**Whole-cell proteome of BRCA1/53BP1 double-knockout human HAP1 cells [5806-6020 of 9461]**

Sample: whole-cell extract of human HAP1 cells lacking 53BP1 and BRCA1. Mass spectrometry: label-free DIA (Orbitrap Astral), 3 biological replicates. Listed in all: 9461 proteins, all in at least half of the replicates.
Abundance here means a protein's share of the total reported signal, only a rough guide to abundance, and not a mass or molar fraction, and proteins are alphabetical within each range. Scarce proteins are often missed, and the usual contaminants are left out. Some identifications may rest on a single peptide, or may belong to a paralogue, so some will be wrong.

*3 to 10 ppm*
ACSL6; AKIRIN2; AKTIP; ALG11; AMOT/AMOTL1; AP5S1; APBA1; APOL2; ARB2A; ARFGAP3; ARFIP2; ARHGAP10; ARHGAP8; ARL5B/ARL5A; ASXL2; ATF6; ATP7A; ATP9B; B3GALT6; B4GALT4; BECN1; BIN3; BNIP2; BRCA2; BRD9; BTBD1; C2orf69; CA5B; CA8; CACHD1.
CAMSAP1; CAMSAP2; CARD19; CBX2; CCDC167; CCP110; CDC37L1; CDC42SE2; CDK16; CEP350; CFAP97; CGNL1; CHKA; CHTF18; CIC; CISD3; CKAP2L; CNTNAP1; COMMD9; COX7B; CTTNBP2; CUL7; CXXC1; D2HGDH; DEPDC1B; DGKE; DHRS13; DHRS3; DMXL2; DNA2.
DNAH1; DNAJB14; DOT1L; DPH1; EXT2; F8A1; FAM83H; FBXO5; FBXO6; FBXW9; FHL3; FKBP14; GATC; GET1; GPATCH11; GPRC5B; GSTM4/GSTM2/GSTM1; HIF1AN; HMG20B; HPS1; INPP1; ITPR1; KAT6A; KAT8; KDM3A; KHK; KLHL42; LIG4; LRP1/LRP6/LRP5; MAP3K2.
MARF1; MEAK7; MEIOC; METTL9; MMADHC; MMS22L; MNX1; MRPL32; MT-ND4; MTRR; MYADM; MYH14; MYO5C; N4BP2; NAA16; NBEAL1; NDUFAF6; NFKBIA; NFX1; NKTR; NMT2; NOL12; NUBPL; NXPH4; OPHN1; OVCA2; OXR1; PABIR2; PAN3; PARP9.
PCDHB2; PDRG1; PDSS2; PEDS1; PEX16; PEX6; PHF20; PIK3CD; PIK3R1; PKP2; PLEKHF2; PLPP6; PLXNA1; PLXNA3/PLXNA1; PMS2P11; POLB; POLR3G; PPFIBP2; PPIP5K1; PRICKLE3; PRKAB2; PROSER2; PRPF40B; PSMC3IP; PTPRG; RABL2B/RABL2A; RAD54B; RALB; RANBP10; REL.
RILPL1; RNASEH1; RNF168; ROR2; RPAIN; RPUSD3; RUNX3; SALL2; SEPHS2; SFXN5; SH3RF1; SHROOM2; SLAIN1; SLC17A5; SLC38A9; SMDT1; SNX15; SNX8; SPIN3/SPIN1; STAG1; STARD10; STK11IP; STON1; SYNE1; TACC2; TADA3; TATDN2; TBC1D31; THAP12; THEM4.
TIGD5; TIMP1; TM9SF1; TMCO3; TMEM126B; TMEM135; TMT1B; TNFAIP8; TRIM37; TSC2; TSC22D1; TTC14; TTC9C; TYSND1; UBE2E3; UBR2; UQCC3; UTP23; WDR37; WDR91; WEE1; WIPF2; ZC2HC1A; ZCCHC10; ZEB2; ZFHX3; ZKSCAN1; ZMYND11; ZNF281; ZNF385B.
ZNF618; ZNF644; ZNF740; ZNFX1; ZNHIT6.